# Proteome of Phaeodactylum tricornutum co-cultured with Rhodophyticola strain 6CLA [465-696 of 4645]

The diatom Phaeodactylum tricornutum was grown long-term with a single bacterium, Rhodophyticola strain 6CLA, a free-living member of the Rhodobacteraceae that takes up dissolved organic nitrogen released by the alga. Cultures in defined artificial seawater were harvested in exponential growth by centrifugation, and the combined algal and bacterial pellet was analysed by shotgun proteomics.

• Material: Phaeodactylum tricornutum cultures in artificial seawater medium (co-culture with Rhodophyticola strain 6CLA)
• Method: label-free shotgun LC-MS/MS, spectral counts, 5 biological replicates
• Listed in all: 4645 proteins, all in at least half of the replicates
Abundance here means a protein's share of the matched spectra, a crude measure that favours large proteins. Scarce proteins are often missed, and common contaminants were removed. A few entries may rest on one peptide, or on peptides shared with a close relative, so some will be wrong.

| Rank | Gene or accession | Protein | Share (%) |
| --- | --- | --- | --- |
| 465 | Phatr3_J43716.p1 | Predicted protein {ECO:0000313 | 0.051 |
| 466 | Phatr3_J43041.p1 | Predicted protein {ECO:0000313 | 0.051 |
| 467 | Phatr3_J19552.p1 | Predicted protein {ECO:0000313 | 0.051 |
| 468 | Phatr3_J24119.p1 | Fucoxanthin chlorophyll a/c protein, deviant {ECO:0000313 | 0.051 |
| 469 | Phatr3_J42754.p1 | Predicted protein {ECO:0000313 | 0.051 |
| 470 | Phatr3_J48879.p1 | Predicted protein {ECO:0000313 | 0.051 |
| 471 | Phatr3_J46608.p1 | Predicted protein {ECO:0000313 | 0.051 |
| 472 | SAD | Predicted protein {ECO:0000313 | 0.051 |
| 473 | Phatr3_J26813.p1 | Homoserine dehydrogenase {ECO:0000256 | 0.05 |
| 474 | Phatr3_EG01908.p1 |  | 0.05 |
| 475 | ACT1 | Actin/actin like protein {ECO:0000313 | 0.05 |
| 476 | Phatr3_J21485.p1 |  | 0.05 |
| 477 | Phatr3_J43044.p1 | Predicted protein {ECO:0000313 | 0.05 |
| 478 | Phatr3_J2097.p1 | Predicted protein {ECO:0000313 | 0.05 |
| 479 | Phatr3_J4413.p1 | Predicted protein {ECO:0000313 | 0.05 |
| 480 | Phatr3_J42307.p1 |  | 0.05 |
| 481 | Phatr3_EG00931.p1 |  | 0.05 |
| 482 | Phatr3_J34120.p1 | Predicted protein {ECO:0000313 | 0.05 |
| 483 | Phatr3_J8230.p1 | Predicted protein {ECO:0000313 | 0.05 |
| 484 | Phatr3_J34933.p1 | Peptidyl-prolyl cis-trans isomerase {ECO:0000256 | 0.05 |
| 485 | Phatr3_EG02515.p1 | Predicted protein {ECO:0000313 | 0.049 |
| 486 | Phatr3_J45590.p1 | Predicted protein {ECO:0000313 | 0.049 |
| 487 | Phatr3_J16334.p1 | Predicted protein {ECO:0000313 | 0.049 |
| 488 | Phatr3_J12762.p1 | Predicted protein {ECO:0000313 | 0.049 |
| 489 | PK6 | Pyruvate kinase {ECO:0000256 | 0.049 |
| 490 | Phatr3_J13587.p1 |  | 0.049 |
| 491 | Phatr3_J45122.p1 | Predicted protein {ECO:0000313 | 0.049 |
| 492 | Phatr3_J4014.p1 | Predicted protein {ECO:0000313 | 0.049 |
| 493 | PK2 | Pyruvate kinase {ECO:0000256 | 0.049 |
| 494 | Phatr3_EG00039.p1 |  | 0.049 |
| 495 | SAR1A | Predicted protein {ECO:0000313 | 0.049 |
| 496 | Phatr3_J30436.p1 |  | 0.049 |
| 497 | Phatr3_J27709.p1 | Predicted protein {ECO:0000313 | 0.049 |
| 498 | Phatr3_J29340.p1 |  | 0.049 |
| 499 | secA | Protein translocase subunit SecA | 0.049 |
| 500 | Phatr3_J42836.p1 | Predicted protein {ECO:0000313 | 0.049 |
| 501 | Phatr3_J6062.p1 | Predicted protein {ECO:0000313 | 0.049 |
| 502 | Phatr3_J46188.p1 |  | 0.049 |
| 503 | rpl4 | Large ribosomal subunit protein uL4c | 0.049 |
| 504 | 2746669271 | Ga0206392_1523 hypothetical protein [uncultured Rhodobacteriaceae sp. PT6CLA] | 0.049 |
| 505 | PDLDH1 | Lipoamide dehydrogenase {ECO:0000313 | 0.049 |
| 506 | Phatr3_J15619.p1 | 60S ribosomal protein L13 {ECO:0000256 | 0.049 |
| 507 | Phatr3_J45935.p1 | Predicted protein {ECO:0000313 | 0.048 |
| 508 | Phatr3_J46078.p1 | Predicted protein {ECO:0000313 | 0.048 |
| 509 | Phatr3_EG02042.p1 | Predicted protein {ECO:0000313 | 0.048 |
| 510 | Phatr3_J15186.p1 | Alanine--tRNA ligase {ECO:0000256 | 0.048 |
| 511 | Phatr3_J16944.p1 | Predicted protein {ECO:0000313 | 0.048 |
| 512 | FTHFS | Fomate-tetrahydrofolate ligase {ECO:0000313 | 0.048 |
| 513 | GLURS_1 | Glutamate-trna ligase {ECO:0000313 | 0.048 |
| 514 | LHCF17 | Predicted protein {ECO:0000313 | 0.048 |
| 515 | Phatr3_J45515.p1 | Predicted protein {ECO:0000313 | 0.048 |
| 516 | LHL1 | Early light induced protein {ECO:0000313 | 0.048 |
| 517 | rpl3 | Large ribosomal subunit protein uL3c | 0.048 |
| 518 | PDHB1 | Precursor of dehydrogenase pyruvate dehydrogenase E1 component beta subunit {ECO:0000313 | 0.048 |
| 519 | Phatr3_EG02148.p1 |  | 0.047 |
| 520 | Phatr3_EG02462.p1 | Predicted protein {ECO:0000313 | 0.047 |
| 521 | Phatr3_J35396.p1 | Predicted protein {ECO:0000313 | 0.047 |
| 522 | RPL2 | Predicted protein {ECO:0000313 | 0.047 |
| 523 | Phatr3_J32071.p1 | Predicted protein {ECO:0000313 | 0.047 |
| 524 | GRPE | GrpE protein, HSP90 cofactor, chloroplast targeted {ECO:0000313 | 0.047 |
| 525 | ADY18531.1 | NADH dehydrogenase subunit 11 (mitochondrion) | 0.047 |
| 526 | Phatr3_J1155.p1 | Predicted protein {ECO:0000313 | 0.047 |
| 527 | Phatr3_J46917.p1 | Predicted protein {ECO:0000313 | 0.047 |
| 528 | 2746671005 | Ga0206392_3257 ATP synthase F1 subcomplex beta subunit [uncultured Rhodobacteriaceae sp. PT6CLA] | 0.047 |
| 529 | Phatr3_J45120.p1 | Predicted protein {ECO:0000313 | 0.047 |
| 530 | Phatr3_EG02310.p1 | Tyrosine--tRNA ligase {ECO:0000256 | 0.047 |
| 531 | Phatr3_J29711.p1 | Predicted protein {ECO:0000313 | 0.046 |
| 532 | Phatr3_J35949.p1 | Predicted protein {ECO:0000313 | 0.046 |
| 533 | Phatr3_EG02189.p1 |  | 0.046 |
| 534 | Phatr3_J12737.p1 | Predicted protein {ECO:0000313 | 0.046 |
| 535 | Phatr3_J33493.p1 | Predicted protein {ECO:0000313 | 0.046 |
| 536 | Phatr3_J37067.p1 | Obg-like ATPase 1 {ECO:0000256 | 0.046 |
| 537 | LHCR12 | Protein fucoxanthin chlorophyll a/c protein {ECO:0000313 | 0.046 |
| 538 | FABB | 3-oxoacyl- | 0.046 |
| 539 | psb28 | Photosystem II reaction center Psb28 protein | 0.046 |
| 540 | PDHA1 | Pyruvate dehydrogenase E1 component subunit alpha {ECO:0000256 | 0.046 |
| 541 | Phatr3_EG02037.p1 |  | 0.046 |
| 542 | Phatr3_J47492.p1 | Predicted protein {ECO:0000313 | 0.046 |
| 543 | Phatr3_J55198.p1 |  | 0.046 |
| 544 | atpF2 | ATP synthase subunit b', chloroplastic | 0.046 |
| 545 | Phatr3_J36226.p1 | 60S ribosomal protein L18a {ECO:0000256 | 0.046 |
| 546 | Phatr3_J26256.p1 | Adenylosuccinate synthetase {ECO:0000255 | 0.046 |
| 547 | Phatr3_J21659.p1 | Predicted protein {ECO:0000313 | 0.045 |
| 548 | Phatr3_J45068.p1 | Predicted protein {ECO:0000313 | 0.045 |
| 549 | Phatr3_J34493.p1 | Predicted protein {ECO:0000313 | 0.045 |
| 550 | Phatr3_J49957.p1 | Predicted protein {ECO:0000313 | 0.045 |
| 551 | Phatr3_J432.p1 | Myosin D {ECO:0000313 | 0.045 |
| 552 | HEMF_1 | Coproporphyrinogen III oxidase {ECO:0000313 | 0.045 |
| 553 | rps7 | Small ribosomal subunit protein uS7c | 0.045 |
| 554 | Phatr3_J50366.p1 | Predicted protein {ECO:0000313 | 0.045 |
| 555 | Phatr3_EG02207.p1 | Predicted protein {ECO:0000313 | 0.045 |
| 556 | Phatr3_J44651.p1 | Predicted protein {ECO:0000313 | 0.045 |
| 557 | Phatr3_J18458.p1 | Peptidyl-prolyl cis-trans isomerase {ECO:0000256 | 0.045 |
| 558 | Phatr3_J14426.p1 | Predicted protein {ECO:0000313 | 0.045 |
| 559 | Phatr3_J42788.p1 | Predicted protein {ECO:0000313 | 0.045 |
| 560 | Phatr3_J43945.p1 | Predicted protein {ECO:0000313 | 0.045 |
| 561 | CPNE1B | Copine 1 {ECO:0000313 | 0.045 |
| 562 | Phatr3_J45813.p1 | Predicted protein {ECO:0000313 | 0.045 |
| 563 | Phatr3_J46529.p1 | Predicted protein {ECO:0000313 | 0.045 |
| 564 | Phatr3_J17519.p1 | Predicted protein {ECO:0000313 | 0.045 |
| 565 | Phatr3_J46790.p1 | Predicted protein {ECO:0000313 | 0.045 |
| 566 | Phatr3_EG00041.p1 | Nad-dependent epimerase/dehydratase {ECO:0000313 | 0.045 |
| 567 | Phatr3_EG02477.p1 | 40S ribosomal protein S8 {ECO:0000256 | 0.045 |
| 568 | Phatr3_J51134.p1 | Predicted protein {ECO:0000313 | 0.045 |
| 569 | Phatr3_EG02335.p1 | Myosin 29 {ECO:0000313 | 0.044 |
| 570 | Phatr3_J50476.p1 | Predicted protein {ECO:0000313 | 0.044 |
| 571 | Phatr3_J34526.p1 | Predicted protein {ECO:0000313 | 0.044 |
| 572 | Phatr3_J31544.p1 | Predicted protein {ECO:0000313 | 0.044 |
| 573 | rps13 | Small ribosomal subunit protein uS13c | 0.044 |
| 574 | Phatr3_EG01455.p1 |  | 0.044 |
| 575 | RABGDI | Predicted protein {ECO:0000313 | 0.044 |
| 576 | Phatr3_J51242.p1 | Predicted protein {ECO:0000313 | 0.044 |
| 577 | psbA | Photosystem II protein D1 | 0.044 |
| 578 | Phatr3_J22974.p1 | Acetyl-coenzyme A synthetase {ECO:0000256 | 0.044 |
| 579 | Phatr3_EG02403.p1 |  | 0.044 |
| 580 | Phatr3_J47667.p1 | Predicted protein {ECO:0000313 | 0.044 |
| 581 | Phatr3_J15180.p1 |  | 0.044 |
| 582 | Phatr3_J18398.p1 | Predicted protein {ECO:0000313 | 0.044 |
| 583 | Phatr3_J23850.p1 |  | 0.044 |
| 584 | Phatr3_J42712.p1 | Predicted protein {ECO:0000313 | 0.044 |
| 585 | Phatr3_J43123.p1 | Predicted protein {ECO:0000313 | 0.044 |
| 586 | Phatr3_J47994.p1 |  | 0.044 |
| 587 | YP_874419.1 | iron-sulfur cluster formation ABC transporter (chloroplast) | 0.044 |
| 588 | Phatr3_J10593.p1 | ATP-dependent Clp protease proteolytic subunit {ECO:0000256 | 0.044 |
| 589 | Phatr3_J21592.p1 | Diaminopimelate decarboxylase {ECO:0000313 | 0.043 |
| 590 | Phatr3_J47461.p1 | Predicted protein {ECO:0000313 | 0.043 |
| 591 | Phatr3_J35516.p1 | Predicted protein {ECO:0000313 | 0.043 |
| 592 | Phatr3_J29097.p1 | Predicted protein {ECO:0000313 | 0.043 |
| 593 | Phatr3_J51541.p1 | Methionine-dependent methyltransferase {ECO:0000313 | 0.043 |
| 594 | Phatr3_J3241.p1 |  | 0.043 |
| 595 | PGAM_4 | Phosphoglycerate mutase {ECO:0000313 | 0.043 |
| 596 | Phatr3_J14064.p1 | Predicted protein {ECO:0000313 | 0.043 |
| 597 | Phatr3_J8044.p1 | Peptidyl-prolyl cis-trans isomerase {ECO:0000256 | 0.043 |
| 598 | 2746670649 | Ga0206392_2901 translation elongation factor 2 (EF-2/EF-G) [uncultured Rhodobacteriaceae sp. PT6CLA] | 0.043 |
| 599 | GLRXC1 | Glutaredoxin {ECO:0000313 | 0.043 |
| 600 | Phatr3_J19324.p1 | Predicted protein {ECO:0000313 | 0.043 |
| 601 | 2746670449 | Ga0206392_2701 flagellin [uncultured Rhodobacteriaceae sp. PT6CLA] | 0.043 |
| 602 | Phatr3_J30394.p1 | Predicted protein {ECO:0000313 | 0.043 |
| 603 | Phatr3_J49202.p1 | Predicted protein {ECO:0000313 | 0.043 |
| 604 | Phatr3_J38534.p1 | Predicted protein {ECO:0000313 | 0.042 |
| 605 | Phatr3_J54869.p1 | Predicted protein {ECO:0000313 | 0.042 |
| 606 | Phatr3_J11204.p1 | Carboxypeptidase {ECO:0000256 | 0.042 |
| 607 | Phatr3_J19025.p1 | Predicted protein {ECO:0000313 | 0.042 |
| 608 | Phatr3_J3969.p1 | Predicted protein {ECO:0000313 | 0.042 |
| 609 | Phatr3_J19000.p1 | Farnesyltranstransferase {ECO:0000313 | 0.042 |
| 610 | Phatr3_draftJ1645.p1 | Peroxidase domain-containing protein {ECO:0000313 | 0.042 |
| 611 | Phatr3_J30466.p1 | Predicted protein {ECO:0000313 | 0.042 |
| 612 | GEL3 | Gelosin/severin like protein {ECO:0000313 | 0.042 |
| 613 | Phatr3_draftJ474.p1 | Predicted protein {ECO:0000313 | 0.042 |
| 614 | TIC22 | Tic22 protein {ECO:0000313 | 0.042 |
| 615 | Phatr3_J6847.p1 | Predicted protein {ECO:0000313 | 0.042 |
| 616 | Phatr3_EG01174.p1 |  | 0.042 |
| 617 | Phatr3_J18579.p1 | Predicted protein {ECO:0000313 | 0.042 |
| 618 | Phatr3_J43763.p1 | Predicted protein {ECO:0000313 | 0.042 |
| 619 | Phatr3_EG02041.p1 |  | 0.042 |
| 620 | Phatr3_J41522.p1 | Predicted protein {ECO:0000313 | 0.042 |
| 621 | PTSLC4-2 | Solute carrier protein 4 family {ECO:0000313 | 0.042 |
| 622 | PK4B | Pyruvate kinase {ECO:0000256 | 0.042 |
| 623 | ANXA1 | Annexin {ECO:0000313 | 0.042 |
| 624 | Phatr3_draftJ1699.p1 | Predicted protein {ECO:0000313 | 0.041 |
| 625 | Phatr3_J48920.p1 | Predicted protein {ECO:0000313 | 0.041 |
| 626 | Phatr3_J44297.p1 | Predicted protein {ECO:0000313 | 0.041 |
| 627 | Phatr3_EG02250.p1 | Predicted protein {ECO:0000313 | 0.041 |
| 628 | Phatr3_J9400.p1 | Peptidyl-prolyl cis-trans isomerase {ECO:0000256 | 0.041 |
| 629 | Phatr3_EG02395.p1 | Predicted protein {ECO:0000313 | 0.041 |
| 630 | SEC4 | Predicted protein {ECO:0000313 | 0.041 |
| 631 | Phatr3_J44770.p1 | Predicted protein {ECO:0000313 | 0.041 |
| 632 | Phatr3_J18228.p1 | Triosephosphate isomerase {ECO:0000256 | 0.041 |
| 633 | Phatr3_J12188.p1 | GrpE protein homolog {ECO:0000256 | 0.041 |
| 634 | Phatr3_J15138.p1 | Predicted protein {ECO:0000313 | 0.041 |
| 635 | Phatr3_J47589.p1 | Predicted protein {ECO:0000313 | 0.041 |
| 636 | rpl2 | Large ribosomal subunit protein uL2c | 0.041 |
| 637 | Phatr3_J11735.p1 | Predicted protein {ECO:0000313 | 0.041 |
| 638 | Phatr3_J47215.p1 | Predicted protein {ECO:0000313 | 0.041 |
| 639 | Phatr3_J47649.p1 | Predicted protein {ECO:0000313 | 0.041 |
| 640 | Phatr3_J51066.p1 | Predicted protein {ECO:0000313 | 0.041 |
| 641 | Phatr3_J31367.p1 | Predicted protein {ECO:0000313 | 0.041 |
| 642 | Phatr3_J51058.p1 | Predicted protein {ECO:0000313 | 0.041 |
| 643 | Phatr3_J48946.p1 | 2-hydroxyacid dehydrogenase {ECO:0000313 | 0.041 |
| 644 | Phatr3_EG00957.p1 |  | 0.041 |
| 645 | Phatr3_J42504.p1 | Predicted protein {ECO:0000313 | 0.041 |
| 646 | Phatr3_J44526.p1 | Predicted protein {ECO:0000313 | 0.041 |
| 647 | Phatr3_J18559.p1 | 40S ribosomal protein S6 {ECO:0000256 | 0.041 |
| 648 | Phatr3_J11032.p1 | Predicted protein {ECO:0000313 | 0.041 |
| 649 | Phatr3_J48524.p1 | Predicted protein {ECO:0000313 | 0.041 |
| 650 | PMM1 | Phosphomannomutase {ECO:0000256 | 0.041 |
| 651 | Phatr3_J49120.p1 | Predicted protein {ECO:0000313 | 0.041 |
| 652 | Phatr3_J48250.p1 | Predicted protein {ECO:0000313 | 0.041 |
| 653 | Phatr3_J41038.p1 | Predicted protein {ECO:0000313 | 0.04 |
| 654 | Phatr3_J45918.p1 | Predicted protein {ECO:0000313 | 0.04 |
| 655 | Phatr3_J51026.p1 | Histone deacetylase {ECO:0000256 | 0.04 |
| 656 | Phatr3_J46187.p1 | Predicted protein {ECO:0000313 | 0.04 |
| 657 | Phatr3_J13244.p1 | Predicted protein {ECO:0000313 | 0.04 |
| 658 | Phatr3_J17531.p1 | Fucoxanthin chlorophyll a/c protein {ECO:0000313 | 0.04 |
| 659 | Phatr3_J37131.p1 | Predicted protein {ECO:0000313 | 0.04 |
| 660 | NDK2 | Nucleoside diphosphate kinase {ECO:0000256 | 0.04 |
| 661 | DXS | Precursor of synthase DXS 1-deoxy-d-xylulose-5-phosphate synthase {ECO:0000313 | 0.04 |
| 662 | Phatr3_J11088.p1 | Predicted protein {ECO:0000313 | 0.04 |
| 663 | Phatr3_J44382.p1 | ATP-dependent Clp protease proteolytic subunit {ECO:0000256 | 0.04 |
| 664 | Phatr3_J48726.p1 | Predicted protein {ECO:0000313 | 0.04 |
| 665 | Phatr3_draftJ552.p1 | Predicted protein {ECO:0000313 | 0.04 |
| 666 | Phatr3_J42673.p1 |  | 0.04 |
| 667 | Phatr3_J42659.p1 | Predicted protein {ECO:0000313 | 0.04 |
| 668 | Phatr3_J11022.p1 | Predicted protein {ECO:0000313 | 0.04 |
| 669 | Phatr3_EG02283.p1 | Predicted protein {ECO:0000313 | 0.04 |
| 670 | Phatr3_J42786.p1 | Predicted protein {ECO:0000313 | 0.04 |
| 671 | Phatr3_J7664.p1 | Predicted protein {ECO:0000313 | 0.04 |
| 672 | Phatr3_EG02552.p1 | Ribosomal protein L19 {ECO:0000256 | 0.04 |
| 673 | Phatr3_J12373.p1 | Predicted protein {ECO:0000313 | 0.04 |
| 674 | Phatr3_J46766.p1 | Predicted protein {ECO:0000313 | 0.039 |
| 675 | rps4 | Small ribosomal subunit protein uS4c | 0.039 |
| 676 | Phatr3_J47134.p1 | Predicted protein {ECO:0000313 | 0.039 |
| 677 | PETJ | Cytochrome c6, cytochrome c553 {ECO:0000313 | 0.039 |
| 678 | atpH | ATP synthase subunit c, chloroplastic | 0.039 |
| 679 | LHCF1 | Fucoxanthin-chlorophyll a-c binding protein A, chloroplastic | 0.039 |
| 680 | Phatr3_EG02413.p1 |  | 0.039 |
| 681 | RPN1 | Regulatory proteasome non-atpase subunit 1 {ECO:0000313 | 0.039 |
| 682 | Phatr3_J48767.p1 | Predicted protein {ECO:0000313 | 0.039 |
| 683 | Phatr3_EG00302.p1 |  | 0.039 |
| 684 | GFA1 | Glutamine-fructose-6-phosphate transaminase {ECO:0000313 | 0.039 |
| 685 | Phatr3_J41790.p1 | Predicted protein {ECO:0000313 | 0.039 |
| 686 | Phatr3_J17954.p1 | Predicted protein {ECO:0000313 | 0.039 |
| 687 | Phatr3_EG02321.p1 | Ferredoxin--NADP reductase {ECO:0000256 | 0.039 |
| 688 | Phatr3_J49056.p1 | Predicted protein {ECO:0000313 | 0.039 |
| 689 | Phatr3_J14715.p1 | Predicted protein {ECO:0000313 | 0.039 |
| 690 | Phatr3_J48278.p1 | Putative uncharacterized protein {ECO:0000313 | 0.039 |
| 691 | rpl11 | Large ribosomal subunit protein uL11c | 0.039 |
| 692 | Phatr3_J49377.p1 | Predicted protein {ECO:0000313 | 0.039 |
| 693 | atpF | ATP synthase subunit b, chloroplastic | 0.038 |
| 694 | Phatr3_J34965.p1 | Predicted protein {ECO:0000313 | 0.038 |
| 695 | Phatr3_J54979.p1 | Predicted protein {ECO:0000313 | 0.038 |
| 696 | Phatr3_EG01461.p1 |  | 0.038 |